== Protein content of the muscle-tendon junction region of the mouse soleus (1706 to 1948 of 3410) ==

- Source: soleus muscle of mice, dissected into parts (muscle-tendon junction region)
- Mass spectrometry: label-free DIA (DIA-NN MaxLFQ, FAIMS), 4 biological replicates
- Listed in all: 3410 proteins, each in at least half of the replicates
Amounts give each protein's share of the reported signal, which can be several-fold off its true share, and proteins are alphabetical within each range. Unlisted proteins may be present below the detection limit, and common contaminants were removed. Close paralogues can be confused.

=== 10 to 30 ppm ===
- Abca9 [Q8K449]
- Abcb7 [Q61102]
- Abcf1 [Q6P542]
- Abi1 [Q8CBW3]
- Acad11 [Q80XL6]
- Acat2 [Q8CAY6]
- Acin1 [Q9JIX8]
- Acsl6 [Q91WC3]
- Adhfe1 [Q8R0N6]
- Ak4 [Q9WUR9]
- Ak5 [Q920P5]
- Akr7a2 [Q8CG76]
- Aldh1l1 [Q8R0Y6]
- Aldh1l2 [Q8K009]
- Alkbh3 [Q8K1E6]
- Alpk3 [Q924C5]
- Amdhd2 [Q8JZV7]
- Amotl1 [Q9D4H4]
- Ap1s2 [Q9DB50]
- Ap2a1 [P17426]
- Ap2a2 [P17427]
- Ap3s1 [Q9DCR2]
- Arl3 [Q9WUL7]
- As3mt [Q91WU5]
- Aspscr1 [Q8VBT9]
- Atpaf1 [Q811I0]
- Atxn2 [O70305]
- Babam1 [Q3UI43]
- Bag1 [Q60739]
- Bcap31 [Q61335]
- Bphl [Q8R164]
- Brox [Q8K2Q7]
- Bst2 [Q8R2Q8]
- Capza1 [P47753]
- Carnmt1 [Q80UY1]
- Caskin2 [Q8VHK1]
- Celf1 [P28659]
- Ces1c [P23953]
- Chchd1 [Q9CQA6]
- Chmp2b [Q8BJF9]
- Chordc1 [Q9D1P4]
- Chp1 [P61022]
- Clpp [O88696]
- Cmas [Q99KK2]
- Col2a1 [P28481]
- Cp [Q61147]
- Crk [Q64010]
- Csrp2 [P97314]
- Ctbp1 [O88712]
- Cygb [Q9CX80]
- Czib [Q8BHG2]
- Dek [Q7TNV0]
- Dhrs7 [Q9CXR1]
- Dnaja1 [P63037]
- Dnajc7 [Q9QYI3]
- Dnajc8 [Q6NZB0]
- Dpp4 [P28843]
- Dtna [Q9D2N4]
- Dync1li1 [Q8R1Q8]
- Eepd1 [Q3TGW2]
- Eif3b [Q8JZQ9]
- Eif3h [Q91WK2]
- Eif4a1 [P60843]
- Eif4a3 [Q91VC3]
- Emc2 [Q9CRD2]
- Eps15 [P42567]
- Erc1 [Q99MI1]
- F13a1 [Q8BH61]
- Fbxw10 [Q5SUS0]
- Fen1 [P39749]
- Fermt2 [Q8CIB5]
- Fgg [Q8VCM7]
- Fsd2 [Q8BZ52]
- Gfer [P56213]
- Gga1 [Q8R0H9]
- Gm2a [Q60648]
- Gnai2 [P08752]
- Gng12 [Q9DAS9]
- Gnpda1 [O88958]
- H1-1 [P43275]
- Herc4 [Q6PAV2]
- Hint3 [Q9CPS6]
- Hmgn5 [Q9JL35]
- Hook3 [Q8BUK6]
- Hpcal1 [P62748]
- Hsd17b12 [O70503]
- Hsd17b4 [P51660]
- Hspa1l [P16627]
- Hypk [Q9CR41]
- Ifi35 [Q9D8C4]
- Il1rap [Q61730]
- Ilf3 [Q9Z1X4]
- Inpp4b [Q6P1Y8]
- Isca1 [Q9D924]
- Itgav [P43406]
- Itpr2 [Q9Z329]
- Kif1b [Q60575]
- Kif1c [O35071]
- Klc1 [O88447]
- Lamtor3 [O88653]
- Lars2 [Q8VDC0]
- Lbr [Q3U9G9]
- Lima1 [Q9ERG0]
- Lnpep [Q8C129]
- Lrrc2 [Q8VDB8]
- Lsm12 [Q9D0R8]
- Ltbp1 [Q8CG19]
- Luc7l2 [Q7TNC4]
- Manf [Q9CXI5]
- Mapk9 [Q9WTU6]
- Mia3 [Q8BI84]
- Micu1 [Q8VCX5]
- Mmp2 [P33434]
- Mrpl28 [Q9D1B9]
- Mrpl40 [Q9Z2Q5]
- Mrpl48 [Q8JZS9]
- Mrpl54 [Q9CPW3]
- Mrpl55 [Q9CZ83]
- Mrpl58 [Q8R035]
- Mrpl9 [Q99N94]
- Mrps15 [Q9DC71]
- Mrps17 [Q9CQE3]
- Mrps7 [Q80X85]
- Mtap [Q9CQ65]
- Mtm1 [Q9Z2C5]
- Mtx1 [P47802]
- Naa10 [Q9QY36]
- Naa35 [Q6PHQ8]
- Nans [Q99J77]
- Nap1l4 [Q78ZA7]
- Ncam1 [P13595]
- Ndufaf2 [Q59J78]
- Ndufaf7 [Q9CWG8]
- Nfkb1 [P25799]
- Nhlrc2 [Q8BZW8]
- Nln [Q91YP2]
- Nolc1 [E9Q5C9]
- Nop56 [Q9D6Z1]
- Npepl1 [Q6NSR8]
- Nt5c3b [Q3UFY7]
- Numa1 [E9Q7G0]
- Nup54 [Q8BTS4]
- Otud6b [Q8K2H2]
- Parva [Q9EPC1]
- Pcnp [Q6P8I4]
- Pgam5 [Q8BX10]
- Pgm3 [Q9CYR6]
- Phkb [Q7TSH2]
- Phkg1 [P07934]
- Pi4k2a [Q2TBE6]
- Plin1 [Q8CGN5]
- Pls3 [Q99K51]
- Pmpca [Q9DC61]
- Podxl [Q9R0M4]
- Poldip2 [Q91VA6]
- Por [P37040]
- Ppm1f [Q8CGA0]
- Ppp2r5e [Q61151]
- Prkaa1 [Q5EG47]
- Prorsd1 [Q9D820]
- Psmc4 [P54775]
- Psmd5 [Q8BJY1]
- Psme3 [P61290]
- Ptpn3 [A2ALK8]
- Pxn [Q8VI36]
- Qrsl1 [Q9CZN8]
- Rab1b [Q9D1G1]
- Rab3gap1 [Q80UJ7]
- Raly [Q64012]
- Rbm24/Rbm38 [D3Z4I3]
- Rbm8a [Q9CWZ3]
- Retreg1 [Q8VE91]
- Rflnb [Q5SVD0]
- Rnf123 [Q5XPI3]
- Rpl13a [P19253]
- Rpl32 [P62911]
- S100a1 [P56565]
- Safb [D3YXK2]
- Scarb2 [O35114]
- Sdr39u1 [Q5M8N4]
- Septin9 [Q80UG5]
- Serpinf2 [Q61247]
- Serping1 [P97290]
- Setd3 [Q91WC0]
- Setd7 [Q8VHL1]
- Sf1 [Q64213]
- Sf3a3 [Q9D554]
- Sf3b6 [P59708]
- Sgcg [P82348]
- Shoc2 [O88520]
- Slc16a1 [P53986]
- Slc27a1 [Q60714]
- Slk [O54988]
- Smc1a [Q9CU62]
- Smc3 [Q9CW03]
- Smim12 [Q78RX3]
- Smu1 [Q3UKJ7]
- Snrnp200 [Q6P4T2]
- Snrpc [Q62241]
- Snx1 [Q9WV80]
- Spg7 [Q3ULF4]
- Srp14 [P16254]
- Srp54 [P14576]
- Srpra [Q9DBG7]
- Srrt [Q99MR6]
- Srsf1 [Q6PDM2]
- Srsf2 [Q62093]
- Stbd1 [Q8C7E7]
- Stx8 [O88983]
- Styxl2 [Q148W8]
- Swap70 [Q6A028]
- Syap1 [Q9D5V6]
- Sync [Q9EPM5]
- Syne3 [Q4FZC9]
- Tapbp [Q9R233]
- Tbcb [Q9D1E6]
- Tbce [Q8CIV8]
- Tbrg4 [Q91YM4]
- Tcerg1 [Q8CGF7]
- Tcof1 [O08784]
- Tfrc [Q62351]
- Timm50 [Q9D880]
- Tinagl1 [Q99JR5]
- Tkfc [Q8VC30]
- Tmco1 [Q921L3]
- Tmed9 [Q99KF1]
- Tmem38a [Q3TMP8]
- Tnnt2 [P50752]
- Tnpo1 [Q8BFY9]
- Tpr [F6ZDS4]
- Trmt112 [Q9DCG9]
- Tsnax [Q9QZE7]
- Tsr2 [Q8C8T8]
- Ttc1 [Q91Z38]
- Ubap2l [Q80X50]
- Ube2i [P63280]
- Ube2m [P61082]
- Usp2 [O88623]
- Vps25 [Q9CQ80]
- Vps37c [Q8R105]
- Wfs1 [P56695]
- Wnk1 [P83741]
- Zmpste24 [Q80W54]